## NANMT1 (Nicotinate N-methyltransferase 1), Oryza sativa

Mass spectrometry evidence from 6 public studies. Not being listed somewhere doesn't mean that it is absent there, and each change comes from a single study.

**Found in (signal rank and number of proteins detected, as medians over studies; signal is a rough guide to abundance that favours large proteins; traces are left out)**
shoot (Oryza sativa with Rhizoctonia solani) [#950 of 4300 (1 study)]
shoot [#990 of 4300 (1 study)]
leaf (Oryza sativa with Magnaporthe oryzae) [#850 of 2300 (1 study)]
leaf [#3200 of 7500 (5 studies, 570 to 5200)]